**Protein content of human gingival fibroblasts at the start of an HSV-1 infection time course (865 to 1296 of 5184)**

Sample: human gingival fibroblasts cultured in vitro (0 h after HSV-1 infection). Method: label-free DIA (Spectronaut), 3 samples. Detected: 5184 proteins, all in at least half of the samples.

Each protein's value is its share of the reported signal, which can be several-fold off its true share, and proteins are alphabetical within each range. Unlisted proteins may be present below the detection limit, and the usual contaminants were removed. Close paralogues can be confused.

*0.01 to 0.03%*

| Gene or accession | Protein id | Protein |
| --- | --- | --- |
| A0A140VJF3 | A0A140VJF3 | Mitotic checkpoint protein BUB3 |
| A0A140VJK2 | A0A140VJK2 | Glycerol-3-phosphate dehydrogenase |
| A0A1P7ZIM8 | A0A1P7ZIM8 | LMO7b |
| A0A384NLA0 | A0A384NLA0 | Peptidylprolyl isomerase |
| A0A384P5Q0 | A0A384P5Q0 | Catalase |
| A0A7D5Q2L7 | A0A7D5Q2L7 | Sterol-4-alpha-carboxylate 3-dehydrogenase, decarboxylating |
| A0A8I5KWQ7 | A0A8I5KWQ7 | FERM domain-containing protein |
| A0A8Q3SIA8 | A0A8Q3SIA8 | Methyltransferase type 11 domain-containing protein |
| A8K492 | A8K492 | Methionine--tRNA ligase, cytoplasmic |
| A8K4W5 | A8K4W5 | cDNA FLJ76813, highly similar to Homo sapiens acetyl-Coenzyme A acetyltransferase 2 (acetoacetyl Coenzyme A thiolase), mRNA |
| A8K594 | A8K594 | SH3 domain-binding protein 4 |
| A8K622 | A8K622 | Double-stranded RNA-binding protein Staufen homolog 1 |
| A8K750 | A8K750 | NADH dehydrogenase [ubiquinone] flavoprotein 2, mitochondrial |
| A8K885 | A8K885 | Sorting nexin |
| A8K9B9 | A8K9B9 | cDNA FLJ77391, highly similar to Homo sapiens EH-domain containing 4 (EHD4), mRNA |
| A8K9T3 | A8K9T3 | Long-chain-fatty-acid--CoA ligase |
| A8KA19 | A8KA19 | Exportin-T |
| A8KA83 | A8KA83 | Vesicle-associated membrane protein-associated protein A |
| A8KAK1 | A8KAK1 | UDP-glucose ceramide glucosyltransferase-like 1 |
| A9UK01 | A9UK01 | Rho GTPase-activating protein 18 |
| ABCE1 | P61221 | ATP-binding cassette sub-family E member 1 |
| ABCF1 | Q5STZ8 | ATP-binding cassette sub-family F member 1 |
| ABHD10 | Q9NUJ1 | Palmitoyl-protein thioesterase ABHD10, mitochondrial |
| ABRAXAS2 | Q15018 | BRISC complex subunit Abraxas 2 |
| ACAA1 | P09110 | 3-ketoacyl-CoA thiolase, peroxisomal |
| ACADM | A0A0S2Z366 | Medium-chain specific acyl-CoA dehydrogenase, mitochondrial |
| ACOT1 | A1L172 | palmitoyl-CoA hydrolase |
| ADISSP | Q9GZN8 | Adipose-secreted signaling protein |
| ADRM1 | Q16186 | Proteasomal ubiquitin receptor ADRM1 |
| AGRN | O00468 | Agrin |
| AHSA1 | O95433 | Activator of 90 kDa heat shock protein ATPase homolog 1 |
| AIMP1 | Q12904 | Aminoacyl tRNA synthase complex-interacting multifunctional protein 1 |
| AIP | A0A804HKH9 | Peptidylprolyl isomerase |
| AK1 | P00568 | Adenylate kinase isoenzyme 1 |
| AKAP12 | Q02952 | A-kinase anchor protein 12 |
| ALYREF | Q86V81 | THO complex subunit 4 |
| AMDHD2 | Q9Y303 | N-acetylglucosamine-6-phosphate deacetylase |
| ANKHD1 | Q8IWZ3 | Ankyrin repeat and KH domain-containing protein 1 |
| ANO10 | Q9NW15 | Anoctamin-10 |
| ANP32A | P39687 | Acidic leucine-rich nuclear phosphoprotein 32 family member A |
| AP1B1 | Q10567 | AP-1 complex subunit beta-1 |
| AP3B1 | A0A0S2Z5J4 | Adaptor-related protein complex 3 beta 1 subunit isoform 1 |
| APEH | C9JIF9 | Acylamino-acid-releasing enzyme |
| APEX1 | P27695 | DNA repair nuclease/redox regulator APEX1 |
| API5 | Q9BZZ5 | Apoptosis inhibitor 5 |
| APOE | A0A0S2Z3D5 | Apolipoprotein E |
| ARF6 | P62330 | ADP-ribosylation factor 6 |
| ARFIP1 | P53367 | Arfaptin-1 |
| ARL1 | F8VYN9 | ADP-ribosylation factor-like protein 1 |
| ARL2 | P36404 | ADP-ribosylation factor-like protein 2 |
| ARL3 | P36405 | ADP-ribosylation factor-like protein 3 |
| ARPC1B | O15143 | Actin-related protein 2/3 complex subunit 1B |
| ASPH | Q12797 | Aspartyl/asparaginyl beta-hydroxylase |
| ATAD3A | Q9NVI7 | ATPase family AAA domain-containing protein 3A |
| ATP1B3 | P54709 | Sodium/potassium-transporting ATPase subunit beta-3 |
| ATP5MK | Q96IX5 | ATP synthase F(0) complex subunit k, mitochondrial |
| B2R6C4 | B2R6C4 | Receptor expression-enhancing protein |
| B2R6X6 | B2R6X6 | Peptidyl-prolyl cis-trans isomerase |
| B2R960 | B2R960 | Thioredoxin-like protein 1 |
| B2RA56 | B2RA56 | Nicalin |
| B2RBL3 | B2RBL3 | Thymidine phosphorylase |
| B3KM34 | B3KM34 | Mitochondrial-processing peptidase subunit beta |
| B3KM89 | B3KM89 | cDNA FLJ10528 fis, clone NT2RP2000943, highly similar to Protein transport protein Sec24D |
| B3KME2 | B3KME2 | Cartilage-associated protein |
| B3KML1 | B3KML1 | Sorting nexin-2 |
| B3KN29 | B3KN29 | PRA1 family protein |
| B3KNH5 | B3KNH5 | cDNA FLJ14622 fis, clone NT2RP2000147, highly similar to Adaptor-related protein complex 1 mu-1 subunit |
| B3KW34 | B3KW34 | Protein YIPF |
| B3KX19 | B3KX19 | 116 kDa U5 small nuclear ribonucleoprotein component |
| B4DH07 | B4DH07 | Presequence protease, mitochondrial |
| B4DII5 | B4DII5 | Importin subunit alpha |
| B4DIZ2 | B4DIZ2 | cDNA FLJ57995, moderately similar to Ubiquitin-conjugating enzyme E2-25 kDa |
| B4DJB4 | B4DJB4 | Isocitrate dehydrogenase |
| B4DKQ5 | B4DKQ5 | cDNA FLJ54710, highly similar to Target of Myb protein 1 |
| B4DNH1 | B4DNH1 | Profilin |
| B4DNR3 | B4DNR3 | Putative protein-lysine deacylase ABHD14B |
| B4DPZ3 | B4DPZ3 | Cytoplasmic dynein 1 intermediate chain 2 |
| B4DRM3 | B4DRM3 | Eukaryotic translation initiation factor 4B |
| B4DVA7 | B4DVA7 | Beta-hexosaminidase |
| B4DWB5 | B4DWB5 | cDNA FLJ53931, highly similar to Bifunctional 3'-phosphoadenosine5'-phosphosulfate synthetase 2 |
| B4E0N6 | B4E0N6 | Endoplasmic reticulum-Golgi intermediate compartment protein |
| B7Z6C9 | B7Z6C9 | Transmembrane 9 superfamily member |
| B7Z6R9 | B7Z6R9 | cDNA FLJ51781, highly similar to ARL-6-interacting protein 1 |
| BAX | Q07812 | Apoptosis regulator BAX |
| BOLA2 | Q9H3K6 | BolA-like protein 2 |
| BPNT2 | Q9NX62 | Golgi-resident adenosine 3',5'-bisphosphate 3'-phosphatase |
| C11orf68 | Q9H3H3 | UPF0696 protein C11orf68 |
| CACYBP | Q9HB71 | Calcyclin-binding protein |
| CAD | F8VPD4 | CAD protein |
| CAP2 | P40123 | Adenylyl cyclase-associated protein 2 |
| CARS1 | P49589 | Cysteine--tRNA ligase, cytoplasmic |
| CCN1 | O00622 | CCN family member 1 |
| CD109 | Q6YHK3 | CD109 antigen |
| CD47 | A0A0A1TSG4 | Leukocyte surface antigen CD47 |
| CD81 | A6NMH8 | CD81 antigen |
| CDV3 | Q9UKY7 | Protein CDV3 homolog |
| CEMIP | Q8WUJ3 | Cell migration-inducing and hyaluronan-binding protein |
| CHCHD3 | C9JRZ6 | Coiled-coil-helix-coiled-coil-helix domain containing 3 |
| CHMP1A | Q9HD42 | Charged multivesicular body protein 1a |
| CIRBP | Q14011 | Cold-inducible RNA-binding protein |
| CLEC3B | E9PHK0 | C-type lectin domain family 3 member B |
| CNOT3 | O75175 | CCR4-NOT transcription complex subunit 3 |
| CNPY2 | F8VXJ7 | Canopy FGF signaling regulator 2 |
| COG5 | Q9UP83 | Conserved oligomeric Golgi complex subunit 5 |
| COL12A1 | D6RGG3 | Collagen alpha-1(XII) chain |
| COPE | O14579 | Coatomer subunit epsilon |
| COPS3 | Q9UNS2 | COP9 signalosome complex subunit 3 |
| COPS4 | Q9BT78 | COP9 signalosome complex subunit 4 |
| COPS7A | Q9UBW8 | COP9 signalosome complex subunit 7a |
| COPZ1 | F8VVA7 | Coatomer subunit zeta |
| COX7A2 | D6RGV5 | Cytochrome c oxidase subunit 7A2, mitochondrial |
| CPOX | P36551 | Oxygen-dependent coproporphyrinogen-III oxidase, mitochondrial |
| CSNK2A2 | P19784 | Casein kinase II subunit alpha' |
| CTBP1 | H0Y8U5 | C-terminal-binding protein 1 |
| CTHRC1 | Q96CG8 | Collagen triple helix repeat-containing protein 1 |
| CYB5A | P00167 | Cytochrome b5 |
| CYB5R1 | Q9UHQ9 | NADH-cytochrome b5 reductase 1 |
| CYBRD1 | Q53TN4 | Plasma membrane ascorbate-dependent reductase CYBRD1 |
| CYFIP1 | Q7L576 | Cytoplasmic FMR1-interacting protein 1 |
| DBN1 | A0A2Z6ATB6 | Drebrin |
| DBNL | Q9UJU6 | Drebrin-like protein |
| DDAH2 | O95865 | Putative hydrolase DDAH2 |
| DDX17 | A0A1X7SBZ2 | RNA helicase |
| DDX21 | Q9NR30 | Nucleolar RNA helicase 2 |
| DDX27 | Q96GQ7 | Probable ATP-dependent RNA helicase DDX27 |
| DEK | H0Y993 | Protein DEK |
| DENND5A | A0A7P0T8L1 | DENN domain containing 5A |
| DENR | O43583 | Density-regulated protein |
| DHCR7 | A0A804HI25 | 7-dehydrocholesterol reductase |
| DHX15 | O43143 | ATP-dependent RNA helicase DHX15 |
| DIAPH1 | O60610 | Protein diaphanous homolog 1 |
| DIP2A | A0A494C143 | Disco interacting protein 2 homolog A |
| DIS3 | Q9Y2L1 | Exosome complex exonuclease RRP44 |
| DKFZP586J0619 | A4D212 | DKFZP586J0619 protein |
| DKFZp686E1899 | Q5HYL6 | Uncharacterized protein DKFZp686E1899 |
| DNAJA1 | P31689 | DnaJ homolog subfamily A member 1 |
| DNAJA2 | O60884 | DnaJ homolog subfamily A member 2 |
| DNAJB7 | Q7Z6W7 | DnaJ homolog subfamily B member 7 |
| DNM1L | O00429 | Dynamin-1-like protein |
| DPP3 | Q9NY33 | Dipeptidyl peptidase 3 |
| DSP | P15924 | Desmoplakin |
| DUT | P33316 | Deoxyuridine 5'-triphosphate nucleotidohydrolase, mitochondrial |
| DYNC1LI2 | O43237 | Cytoplasmic dynein 1 light intermediate chain 2 |
| DYNLL1 | P63167 | Dynein light chain 1, cytoplasmic |
| DYRK1A | A0A2R8Y6I6 | Dual-specificity kinase |
| E5RI56 | E5RI56 | Skp1_POZ domain-containing protein |
| ECHS1 | A0A384MDW7 | Enoyl-CoA hydratase, mitochondrial |
| ECPAS | Q5VYK3 | Proteasome adapter and scaffold protein ECM29 |
| EDC4 | A0A8B0RAT7 | Enhancer of mRNA-decapping protein 4 |
| EFHD2 | Q96C19 | EF-hand domain-containing protein D2 |
| EIF1AX | P47813 | Eukaryotic translation initiation factor 1A, X-chromosomal |
| EIF2A | Q9BY44 | Eukaryotic translation initiation factor 2A |
| EIF2S3 | P41091 | Eukaryotic translation initiation factor 2 subunit 3 |
| EIF3D | O15371 | Eukaryotic translation initiation factor 3 subunit D |
| EIF3F | B3KSH1 | Eukaryotic translation initiation factor 3 subunit F |
| EIF3K | K7ERF1 | Eukaryotic translation initiation factor 3 subunit K |
| EIF3L | B0QY89 | Eukaryotic translation initiation factor 3 subunit L |
| EIF3M | Q7L2H7 | Eukaryotic translation initiation factor 3 subunit M |
| EIF4A3 | P38919 | Eukaryotic initiation factor 4A-III |
| EIF4H | Q15056 | Eukaryotic translation initiation factor 4H |
| EIF5 | P55010 | Eukaryotic translation initiation factor 5 |
| EIF5A | I3L397 | Eukaryotic translation initiation factor 5A |
| EMC1 | A0A8I5KW55 | ER membrane protein complex subunit 1 |
| EMD | P50402 | Emerin |
| EMILIN1 | Q9Y6C2 | EMILIN-1 |
| EML4 | Q9HC35 | Echinoderm microtubule-associated protein-like 4 |
| ERLIN2 | O94905 | Erlin-2 |
| ERO1A | Q96HE7 | ERO1-like protein alpha |
| EWSR1 | B0QYK0 | RNA-binding protein EWS |
| FAH | P16930 | Fumarylacetoacetase |
| FAM114A1 | Q8IWE2 | Protein NOXP20 |
| FARSA | Q9Y285 | Phenylalanine--tRNA ligase alpha subunit |
| FARSB | Q9BR63 | Phenylalanine--tRNA ligase beta subunit |
| FDFT1 | P37268 | Squalene synthase |
| FGF2 | D9ZGF5 | Fibroblast growth factor |
| FKBP1A | P62942 | Peptidyl-prolyl cis-trans isomerase FKBP1A |
| FKBP3 | Q00688 | Peptidyl-prolyl cis-trans isomerase FKBP3 |
| FLII | Q13045 | Protein flightless-1 homolog |
| FLOT2 | Q14254 | Flotillin-2 |
| FSTL1 | Q12841 | Follistatin-related protein 1 |
| FTL | P02792 | Ferritin light chain |
| FUBP3 | Q96I24 | Far upstream element-binding protein 3 |
| GAS6 | Q14393 | Growth arrest-specific protein 6 |
| GLRX3 | O76003 | Glutaredoxin-3 |
| GMFG | O60234 | Glia maturation factor gamma |
| GMPS | P49915 | GMP synthase [glutamine-hydrolyzing] |
| GNAS | A0A0A0MR13 | Guanine nucleotide-binding protein G(s) subunit alpha |
| GNL3 | Q9BVP2 | Guanine nucleotide-binding protein-like 3 |
| GOT1 | P17174 | Aspartate aminotransferase, cytoplasmic |
| GPS1 | A0A9L9PXT0 | COP9 signalosome complex subunit 1 |
| GPX4 | P36969 | Phospholipid hydroperoxide glutathione peroxidase GPX4 |
| GPX8 | Q8TED1 | Probable glutathione peroxidase 8 |
| GRPEL1 | Q9HAV7 | GrpE protein homolog 1, mitochondrial |
| GSPT1 | P15170 | Eukaryotic peptide chain release factor GTP-binding subunit ERF3A |
| GSR | P00390 | Glutathione reductase, mitochondrial |
| GSS | P48637 | Glutathione synthetase |
| GSTM3 | P21266 | Glutathione S-transferase Mu 3 |
| H2AZ1 | P0C0S5 | Histone H2A.Z |
| HADH | A0A0D9SFP2 | Hydroxyacyl-coenzyme A dehydrogenase, mitochondrial |
| HEBP2 | Q05DB4 | Heme-binding protein 2 |
| HEL-S-284 | A0A0K0K1H7 | Aconitate hydratase, mitochondrial |
| HIBADH | P31937 | 3-hydroxyisobutyrate dehydrogenase, mitochondrial |
| HNRNPF | P52597 | Heterogeneous nuclear ribonucleoprotein F |
| HOOK3 | Q86VS8 | Protein Hook homolog 3 |
| HSD17B12 | Q53GQ0 | Very-long-chain 3-oxoacyl-CoA reductase |
| HSPA14 | Q0VDF9 | Heat shock 70 kDa protein 14 |
| IAH1 | Q2TAA2 | Isoamyl acetate-hydrolyzing esterase 1 homolog |
| IER3IP1 | A0A1W2PNR9 | Immediate early response 3-interacting protein 1 |
| IGF2R | P11717 | Cation-independent mannose-6-phosphate receptor |
| IGFBP2 | P18065 | Insulin-like growth factor-binding protein 2 |
| IGFBP7 | Q16270 | Insulin-like growth factor-binding protein 7 |
| IL6ST | A0A8V8TMJ4 | Interleukin-6 receptor subunit beta |
| IMPA1 | P29218 | Inositol monophosphatase 1 |
| INF2 | A0A6Q8PHA2 | Inverted formin-2 |
| IPO7 | O95373 | Importin-7 |
| ITGAV | A5YM53 | Integrin alpha-V |
| ITGB5 | P18084 | Integrin beta-5 |
| KANK2 | Q63ZY3 | KN motif and ankyrin repeat domain-containing protein 2 |
| KIAA1033 | B7ZKT9 | KIAA1033 protein |
| LACTB2 | Q53H82 | Endoribonuclease LACTB2 |
| LAMB2 | P55268 | Laminin subunit beta-2 |
| LAMTOR1 | Q6IAA8 | Ragulator complex protein LAMTOR1 |
| LPP | B7ZLW0 | LPP protein |
| LRBA | A0A494BZW2 | Lipopolysaccharide-responsive and beige-like anchor protein |
| LRRC47 | Q8N1G4 | Leucine-rich repeat-containing protein 47 |
| LSM12 | Q3MHD2 | Protein LSM12 |
| LSM5 | Q9Y4Y9 | U6 snRNA-associated Sm-like protein LSm5 |
| LUC7L2 | Q9Y383 | Putative RNA-binding protein Luc7-like 2 |
| MAGOHB | Q96A72 | Protein mago nashi homolog 2 |
| MAP2K2 | P36507 | Dual specificity mitogen-activated protein kinase kinase 2 |
| MAT2A | P31153 | S-adenosylmethionine synthase isoform type-2 |
| MAT2B | A0A8Q3WK80 | Methionine adenosyltransferase 2 subunit beta |
| MBNL1 | A0A0A0MQX8 | Muscleblind like splicing regulator 1 |
| MCTS1 | Q9ULC4 | Malignant T-cell-amplified sequence 1 |
| MESD | Q14696 | LRP chaperone MESD |
| MFGE8 | H0YKB5 | Milk fat globule EGF and factor V/VIII domain containing |
| MLEC | Q14165 | Malectin |
| MPDU1 | A0A291FGC8 | Mannose-P-dolichol utilization defect 1 protein |
| MRPL43 | B1AL05 | Large ribosomal subunit protein mL43 |
| MTDH | Q86UE4 | Protein LYRIC |
| MTPN | C9JL85 | Myotrophin |
| MXRA8 | Q9BRK3 | Matrix remodeling-associated protein 8 |
| MYG1 | Q9HB07 | MYG1 exonuclease |
| MYO6 | A0A0A0MRM8 | Unconventional myosin-VI |
| NASP | P49321 | Nuclear autoantigenic sperm protein |
| NCKAP1 | Q9Y2A7 | Nck-associated protein 1 |
| NCOA7 | H0Y5F6 | NCOA7-AS |
| NCSTN | A0A8V8TNI9 | Nicastrin |
| NDUFA2 | O43678 | NADH dehydrogenase [ubiquinone] 1 alpha subcomplex subunit 2 |
| NDUFS1 | P28331 | NADH-ubiquinone oxidoreductase 75 kDa subunit, mitochondrial |
| NDUFS2 | A0A7I2V596 | NADH dehydrogenase [ubiquinone] iron-sulfur protein 2, mitochondrial |
| NDUFS3 | O75489 | NADH dehydrogenase [ubiquinone] iron-sulfur protein 3, mitochondrial |
| NDUFV1 | G3V0I5 | NADH dehydrogenase [ubiquinone] flavoprotein 1, mitochondrial |
| NENF | Q9UMX5 | Neudesin |
| NIBAN1 | Q9BZQ8 | Protein Niban 1 |
| NIT2 | Q9NQR4 | Omega-amidase NIT2 |
| NMT1 | A0A7I2V539 | Glycylpeptide N-tetradecanoyltransferase |
| NOMO3 | A0A7I2V4T6 | NODAL modulator 3 |
| NOP58 | Q9Y2X3 | Nucleolar protein 58 |
| NPTN | Q9Y639 | Neuroplastin |
| NSFL1C | Q9UNZ2 | NSFL1 cofactor p47 |
| NUCB2 | P80303 | Nucleobindin-2 |
| NUMA1 | Q14980 | Nuclear mitotic apparatus protein 1 |
| NUP205 | Q92621 | Nuclear pore complex protein Nup205 |
| OPTN | Q96CV9 | Optineurin |
| OXCT1 | P55809 | Succinyl-CoA:3-ketoacid coenzyme A transferase 1, mitochondrial |
| P3H1 | Q32P28 | Prolyl 3-hydroxylase 1 |
| P4HA1 | P13674 | Prolyl 4-hydroxylase subunit alpha-1 |
| PABPN1 | Q86U42 | Polyadenylate-binding protein 2 |
| PAFAH1B2 | P68402 | Platelet-activating factor acetylhydrolase IB subunit alpha2 |
| PAFAH1B3 | Q15102 | Platelet-activating factor acetylhydrolase IB subunit alpha1 |
| PAIP1 | Q9H074 | Polyadenylate-binding protein-interacting protein 1 |
| PAK2 | Q13177 | Serine/threonine-protein kinase PAK 2 |
| PARP4 | Q9UKK3 | Protein mono-ADP-ribosyltransferase PARP4 |
| PARVA | Q9NVD7 | Alpha-parvin |
| PCBD1 | P61457 | Pterin-4-alpha-carbinolamine dehydratase |
| PCOLCE | Q15113 | Procollagen C-endopeptidase enhancer 1 |
| PCYOX1 | Q9UHG3 | Prenylcysteine oxidase 1 |
| PDAP1 | Q13442 | 28 kDa heat- and acid-stable phosphoprotein |
| PDCD5 | O14737 | Programmed cell death protein 5 |
| PDGFRB | P09619 | Platelet-derived growth factor receptor beta |
| PDHB | P11177 | Pyruvate dehydrogenase E1 component subunit beta, mitochondrial |
| PDLIM2 | Q96JY6 | PDZ and LIM domain protein 2 |
| PDXDC1 | Q6P996 | Pyridoxal-dependent decarboxylase domain-containing protein 1 |
| PFDN1 | O60925 | Prefoldin subunit 1 |
| PFKFB3 | A0A1W2PR17 | 6-phosphofructo-2-kinase/fructose-2,6-biphosphatase 3 |
| PFKL | P17858 | ATP-dependent 6-phosphofructokinase, liver type |
| PGM1 | P36871 | Phosphoglucomutase-1 |
| PGM3 | A0A8V8TLT8 | Phosphoacetylglucosamine mutase |
| PMPCA | A0A994J5K1 | Mitochondrial-processing peptidase subunit alpha |
| PNP | G3V5M2 | Purine-nucleoside phosphorylase |
| PNPO | J3QQZ9 | Pyridoxal 5'-phosphate synthase |
| PPP1CB | P62140 | Serine/threonine-protein phosphatase PP1-beta catalytic subunit |
| PPP1R18 | A0A0G2JHC2 | PPP1R18 |
| PPP3CA | A0A0S2Z4B5 | Serine/threonine-protein phosphatase |
| PPP3CC | P48454 | Serine/threonine-protein phosphatase 2B catalytic subunit gamma isoform |
| PRCP | E9PNF7 | Lysosomal Pro-X carboxypeptidase |
| PRIC295 | E1NZA1 | Stalled ribosome sensor GCN1 |
| PRKAA1 | Q13131 | 5'-AMP-activated protein kinase catalytic subunit alpha-1 |
| PRMT1 | A0A3S6H7X4 | type I protein arginine methyltransferase |
| PRMT5 | O14744 | Protein arginine N-methyltransferase 5 |
| PRPF19 | Q9UMS4 | Pre-mRNA-processing factor 19 |
| PRRX1 | G3V2N3 | Paired related homeobox 1 |
| PSMA2 | P25787 | Proteasome subunit alpha type-2 |
| PSMB7 | Q6IBT1 | Proteasome subunit beta |
| PSMC5 | P62195 | 26S proteasome regulatory subunit 8 |
| PSMD14 | O00487 | 26S proteasome non-ATPase regulatory subunit 14 |
| PSMD4 | P55036 | 26S proteasome non-ATPase regulatory subunit 4 |
| PSMD8 | A0A8V8TQ44 | 26S proteasome non-ATPase regulatory subunit 8 |
| PSMD9 | O00233 | 26S proteasome non-ATPase regulatory subunit 9 |
| PTGS1 | P23219 | Prostaglandin G/H synthase 1 |
| PTK7 | Q13308 | Inactive tyrosine-protein kinase 7 |
| PTPN11 | A0A3G1LBG2 | Tyrosine-protein phosphatase non-receptor type |
| PYGL | P06737 | Glycogen phosphorylase, liver form |
| Q53GR7 | Q53GR7 | Electrogenic aspartate/glutamate antiporter SLC25A13, mitochondrial |
| QDPR | P09417 | Dihydropteridine reductase |
| RAB13 | P51153 | Ras-related protein Rab-13 |
| RAB14 | P61106 | Ras-related protein Rab-14 |
| RAB23 | Q9ULC3 | Ras-related protein Rab-23 |
| RAB34 | Q9BZG1 | Ras-related protein Rab-34 |
| RAB5B | P61020 | Ras-related protein Rab-5B |
| RAI14 | Q9P0K7 | Ankycorbin |
| RALA | P11233 | Ras-related protein Ral-A |
| RAP1GDS1 | P52306 | Rap1 GTPase-GDP dissociation stimulator 1 |
| RAP2B | P61225 | Ras-related protein Rap-2b |
| RBBP4 | Q09028 | Histone-binding protein RBBP4 |
| RBM3 | P98179 | RNA-binding protein 3 |
| RBMX | P38159 | RNA-binding motif protein, X chromosome |
| RER1 | O15258 | Protein RER1 |
| REXO2 | Q9Y3B8 | Oligoribonuclease, mitochondrial |
| RNPEP | Q9H4A4 | Aminopeptidase B |
| ROCK1 | D9ZGF8 | Rho-associated protein kinase |
| ROCK2 | A0A2P9DU05 | Rho-associated protein kinase |
| RPS15 | K7EQJ5 | 40S ribosomal protein S15 |
| RPS29 | P62273 | Small ribosomal subunit protein uS14 |
| RTCB | Q9Y3I0 | RNA-splicing ligase RtcB homolog |
| SCAMP3 | O14828 | Secretory carrier-associated membrane protein 3 |
| SCCPDH | Q8NBX0 | Saccharopine dehydrogenase-like oxidoreductase |
| SCD | O00767 | Stearoyl-CoA desaturase |
| SDHC | A0A0S2Z4C9 | Succinate dehydrogenase cytochrome b560 subunit, mitochondrial |
| SEC61B | P60468 | Protein transport protein Sec61 subunit beta |
| SEC61G | P60059 | Protein transport protein Sec61 subunit gamma |
| SELENBP1 | Q13228 | Methanethiol oxidase |
| SELENOH | Q8IZQ5 | Selenoprotein H |
| SERBP1 | Q8NC51 | SERPINE1 mRNA-binding protein 1 |
| SERPINB1 | P30740 | Leukocyte elastase inhibitor |
| SERPINB8 | P50452 | Serpin B8 |
| SERPINB9 | P50453 | Serpin B9 |
| SERPINE2 | P07093 | Glia-derived nexin |
| SERPINF1 | P36955 | Pigment epithelium-derived factor |
| SF3B1 | O75533 | Splicing factor 3B subunit 1 |
| SF3B2 | Q13435 | Splicing factor 3B subunit 2 |
| SFXN1 | Q9H9B4 | Sideroflexin-1 |
| SGCD | Q92629 | Delta-sarcoglycan |
| SH3KBP1 | A0A8V8TP27 | SH3 domain-containing kinase-binding protein 1 |
| SH3PXD2B | A1X283 | SH3 and PX domain-containing protein 2B |
| SKIV2L | A0A1U9X8J0 | Superkiller complex protein 2 |
| SLC1A5 | Q15758 | Neutral amino acid transporter B(0) |
| SLC25A1 | D9HTE9 | Tricarboxylate transport protein, mitochondrial |
| SLC44A2 | A0A088QCU6 | Choline transporter-like protein |
| SMS | P52788 | Spermine synthase |
| SNAPIN | O95295 | SNARE-associated protein Snapin |
| SNRPF | P62306 | Small nuclear ribonucleoprotein F |
| SNRPGP15 | A8MWD9 | Putative small nuclear ribonucleoprotein G-like protein 15 |
| SNTB1 | Q13884 | Beta-1-syntrophin |
| SNTB2 | Q13425 | Beta-2-syntrophin |
| SNX12 | A0A087X0R6 | Sorting nexin 12 |
| SRP54 | P61011 | Signal recognition particle subunit SRP54 |
| SRP68 | Q9UHB9 | Signal recognition particle subunit SRP68 |
| SRP72 | O76094 | Signal recognition particle subunit SRP72 |
| SRP9 | P49458 | Signal recognition particle 9 kDa protein |
| SRPRA | P08240 | Signal recognition particle receptor subunit alpha |
| SRPRB | Q9Y5M8 | Signal recognition particle receptor subunit beta |
| SRSF6 | A0A590UJK4 | Serine and arginine rich splicing factor 6 |
| SRSF7 | A0A0B4J1Z1 | Serine and arginine rich splicing factor 7 |
| SSRP1 | Q08945 | FACT complex subunit SSRP1 |
| STAT2 | A0A494C164 | Signal transducer and activator of transcription |
| STAT6 | A0A1W2PNW1 | Signal transducer and activator of transcription |
| STING | A0A2R3XZB7 | Stimulator of interferon genes protein |
| STT3B | Q8TCJ2 | Dolichyl-diphosphooligosaccharide--protein glycosyltransferase subunit STT3B |
| SUB1 | P53999 | Activated RNA polymerase II transcriptional coactivator p15 |
| SUCLG1 | A8K4W7 | Succinate--CoA ligase |
| SUCLG2 | Q96I99 | Succinate--CoA ligase [GDP-forming] subunit beta, mitochondrial |
| SUMO1 | B8ZZN6 | Small ubiquitin like modifier 1 |
| SUPT6H | Q7KZ85 | Transcription elongation factor SPT6 |
| SWAP70 | Q9UH65 | Switch-associated protein 70 |
| SYPL1 | A0A994J846 | Synaptophysin like 1 |
| TBC1D9B | A1L3A9 | TBC1 domain family member 9B |
| TBCB | A0A494C0X0 | Tubulin-folding cofactor B |
| TBCD | A0A804HHW7 | Tubulin-specific chaperone D |
| TFG/ALK | Q8TDJ5 | Tyrosine-protein kinase receptor |
| THRAP3 | Q9Y2W1 | Thyroid hormone receptor-associated protein 3 |
| TM9SF4 | A0A0C4DFM1 | Transmembrane 9 superfamily member |
| TMED5 | Q9Y3A6 | Transmembrane emp24 domain-containing protein 5 |
| TMEM119 | Q4V9L6 | Transmembrane protein 119 |
| TMEM33 | P57088 | Transmembrane protein 33 |
| TMEM65 | Q6PI78 | Transmembrane protein 65 |
| TMX3 | Q96JJ7 | Protein disulfide-isomerase TMX3 |
| TNFRSF11B | O00300 | Tumor necrosis factor receptor superfamily member 11B |
| TNKS1BP1 | Q9C0C2 | 182 kDa tankyrase-1-binding protein |
| TOMM70 | O94826 | Mitochondrial import receptor subunit TOM70 |
| TPBG | Q13641 | Trophoblast glycoprotein |
| TPM2 | A7XZE4 | Beta tropomyosin isoform |
| TPP2 | P29144 | Tripeptidyl-peptidase 2 |
| TPR | P12270 | Nucleoprotein TPR |
| TRAP1 | Q9BV61 | Heat shock protein 75 kDa, mitochondrial |
| TRIM25 | Q14258 | E3 ubiquitin/ISG15 ligase TRIM25 |
| TRIM28 | Q13263 | Transcription intermediary factor 1-beta |
| TRIP6 | Q15654 | Thyroid receptor-interacting protein 6 |
| TWF1 | Q12792 | Twinfilin-1 |
| TXNDC17 | Q9BRA2 | Thioredoxin domain-containing protein 17 |
| U2AF2 | P26368 | Splicing factor U2AF 65 kDa subunit |
| UAP1L1 | Q3KQV9 | UDP-N-acetylhexosamine pyrophosphorylase-like protein 1 |
| UBA6 | A0AVT1 | Ubiquitin-like modifier-activating enzyme 6 |
| UBE2D3 | P61077 | Ubiquitin-conjugating enzyme E2 D3 |
| UBE2M | P61081 | NEDD8-conjugating enzyme Ubc12 |
| UBLCP1 | Q8WVY7 | Ubiquitin-like domain-containing CTD phosphatase 1 |
| UBR4 | Q5T4S7 | E3 ubiquitin-protein ligase UBR4 |
| UBXN1 | Q04323 | UBX domain-containing protein 1 |
| UFD1 | Q92890 | Ubiquitin recognition factor in ER-associated degradation protein 1 |
| UFM1 | P61960 | Ubiquitin-fold modifier 1 |
| UPF1 | A0A024R7L5 | Regulator of nonsense transcripts 1 |
| UPP1 | Q16831 | Uridine phosphorylase 1 |
| UROD | P06132 | Uroporphyrinogen decarboxylase |
| UTRN | P46939 | Utrophin |
| VWA8 | A3KMH1 | von Willebrand factor A domain-containing protein 8 |
| WASHC5 | Q12768 | WASH complex subunit 5 |
| XPNPEP1 | Q9NQW7 | Xaa-Pro aminopeptidase 1 |
| XPO1 | O14980 | Exportin-1 |
| YKT6 | A0A7I2V4L6 | Synaptobrevin homolog YKT6 |
| YTHDF3 | Q7Z739 | YTH domain-containing family protein 3 |
| ZMPSTE24 | O75844 | CAAX prenyl protease 1 homolog |